## Pyroxd1 Pyridine nucleotide-disulfide oxidoreductase domain-containing protein 1 in Mus musculus

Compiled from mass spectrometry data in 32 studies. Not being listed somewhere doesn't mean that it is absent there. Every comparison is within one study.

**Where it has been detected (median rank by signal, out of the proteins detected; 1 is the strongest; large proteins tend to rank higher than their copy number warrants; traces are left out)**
* MIN6 cells; #3000 of 8300 (1 study)
* cortical astrocytes; #3200 of 6500 (1 study)
* activated CD4+ T cells; #2900 of 4400 (1 study)
* blood progenitor cells; #4200 of 8300 (1 study)
* mini-oocytes; #3600 of 6000 (1 study)
* Th2 cells; #4100 of 7200 (1 study)
* embryonic fibroblasts; #4200 of 7100 (2 studies, 4100 to 4300)
* N9 microglia; #4100 of 6300 (1 study)
* NIH-3T3 cells; #4300 of 6800 (1 study)
* CD8+ T cells; #4600 of 7200 (2 studies, 4300 to 4900)
* Hepa 1-6 cells; #4800 of 7800 (1 study)
* NSC-34 cells; #4400 of 6300 (1 study)
* embryonic stem cells; #4700 of 7200 (1 study)
* muscle stem cells; #4700 of 6900 (1 study)
* kidney; #5900 of 11000 (1 study)
* neuroblastoma tumor; #5300 of 8200 (2 studies, 4100 to 6400)
* podocytes; #5100 of 7400 (1 study)
* colon; #5600 of 8800 (1 study)
* liver; #5400 of 8000 (4 studies, 3500 to 6200)
* bone marrow-derived macrophages; #5400 of 7800 (1 study)
* IMG microglial cells; #5700 of 8100 (1 study)
* glomeruli; #6500 of 9700 (1 study)
* brain; #7200 of 11000 (1 study)

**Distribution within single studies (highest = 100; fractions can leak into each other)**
* fractions of neural stem cells: cytosol 100, whole 61, nucleus 47

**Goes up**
* primary B cells from mouse lymph nodes, activated in culture; LPS + IL-4 stimulation vs naive: 3.5-fold (n=3)
* primary B cells from mouse lymph nodes; activated vs naive: quantified only in Activated control (n=3)
* CD19+ B cells sorted from lymph nodes of adult C57BL/6 mice; LPS and IL-4 (24 h) vs naive: 3.2-fold (n=3)
* B cells purified from lymph nodes of adult C57BL/6 mice; anti-CD40 (40 h) vs naive: quantified only in CD40 (n=3)
* B cells purified from lymph nodes of adult C57BL/6 mice; anti-CD40 + IL-4 (40 h) vs naive: quantified only in CD40 + IL-4 (n=3)
* B cells purified from lymph nodes of adult C57BL/6 mice; anti-IgM (40 h) vs naive: quantified only in IgM (n=3)
* B cells purified from lymph nodes of adult C57BL/6 mice; anti-IgM + anti-CD40 (40 h) vs naive: quantified only in IgM + CD40 (n=3); this study has 2 more such comparisons
* CD8+ T cells from wild-type mice; CD3/CD28 stimulation for 48 h vs not stimulated, Foxk1 knockout: 1.7-fold (n=4)
* whole lenses of postnatal day 30 C57BL/6J mice vs whole lenses of postnatal day 1 C57BL/6J mice; postnatal day 30 vs postnatal day 1, wild type: 2.8-fold (n=3)
* mouse MBEC4 brain microvascular endothelial cells; low arginine vs normal arginine medium, both with DMSO: 1.5-fold (n=3)
* mouse MBEC4 brain microvascular endothelial cells; low arginine vs normal arginine medium, both with GCN2iB: 1.6-fold (n=3)
* oocyte-like cells (mini-oocytes) induced in culture from mouse embryonic stem cells vs fully grown oocytes collected from ovaries of mice; 4F mini-oocytes (day 21) vs in vivo fully grown oocytes: 3.8-fold (n=3)
* oocyte-like cells (mini-oocytes) induced in culture from mouse embryonic stem cells vs fully grown oocytes collected from ovaries of mice; 8F mini-oocytes (day 21) vs in vivo fully grown oocytes: 3.7-fold (n=3)
* pancreas of mice; cerulein-induced acute pancreatitis vs sham: 1.5-fold (n=6)

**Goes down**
* allograft tumors of mouse melanoma cells grown in C57BL/6 mice; Ndufs4 knockout vs non-targeting control: 1.6-fold (n=4)
* right ventricle of mice; Pkp2 conditional knockout vs control: 1.5-fold (n=5)

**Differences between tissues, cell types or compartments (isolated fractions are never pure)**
* mouse neural stem cells; nucleus vs cytosol: 2.2-fold lower (n=4)